Toxoplasma gondii TGGT1_225150 Transmembrane protein

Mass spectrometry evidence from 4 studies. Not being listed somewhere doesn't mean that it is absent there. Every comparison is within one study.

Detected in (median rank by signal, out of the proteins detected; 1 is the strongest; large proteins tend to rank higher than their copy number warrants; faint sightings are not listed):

- tachyzoites	no. 930 of 4400 (3 studies, 750 to 960)
- cultured cells	no. 940 of 2600 (1 study)

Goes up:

- Toxoplasma gondii GT1 tachyzoites purified from infected human foreskin fibroblast cultures | iron depletion (deferoxamine) vs control | 1.6x (n=3)